RAP2B RAP2B, member of RAS oncogene family, Canis lupus

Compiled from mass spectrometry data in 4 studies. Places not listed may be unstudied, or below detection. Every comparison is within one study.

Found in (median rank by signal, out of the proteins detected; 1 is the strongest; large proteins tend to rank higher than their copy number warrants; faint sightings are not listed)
* endothelial colony-forming cells; no. 1500 of 7200 (1 study)

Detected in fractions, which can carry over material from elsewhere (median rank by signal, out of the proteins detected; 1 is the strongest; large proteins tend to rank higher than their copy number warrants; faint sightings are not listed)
* dog uterine stromal cells, extracellular vesicles; no. 170 of 2200 (1 study)

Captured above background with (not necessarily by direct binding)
* anti-GFP pull-downs from MDCK-C7 cells expressing tagged human claudins or GFP; claudin 10b pull-down vs GFP alone: 2.5-fold (n=4)
* anti-GFP pull-downs from MDCK-C7 cells expressing tagged human claudins or GFP; claudin 11 pull-down vs GFP alone: 2.6-fold (n=4)
* anti-GFP pull-downs from MDCK-C7 cells expressing tagged human claudins or GFP; claudin 12 pull-down vs GFP alone: 6.8-fold (n=4)
* anti-GFP pull-downs from MDCK-C7 cells expressing tagged human claudins or GFP; claudin 14 pull-down vs GFP alone: 2.5-fold (n=4); this study has 3 more such comparisons
* streptavidin pull-downs of APEX2 proximity-labelled proteins from MDCK-II cells; Pals1-APEX2-EGFP with H2O2 (0 min) vs no-peroxide control: quantified only in Pals1 0 min (n=3)